DKC1 dyskeratosis congenita 1, dyskerin, Equus caballus

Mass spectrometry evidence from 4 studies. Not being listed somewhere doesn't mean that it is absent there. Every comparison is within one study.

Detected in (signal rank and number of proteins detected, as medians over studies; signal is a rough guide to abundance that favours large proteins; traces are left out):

- endometrium	no. 990 of 2000 (1 study)
- superficial digital flexor tendon	no. 2300 of 4600 (1 study)
- articular cartilage	no. 1900 of 3000 (1 study)
- right atrium	no. 2600 of 4800 (1 study)
- right ventricle	no. 2600 of 4600 (1 study)
- left ventricle	no. 2800 of 4500 (1 study)
- left atrium	no. 2800 of 4500 (1 study)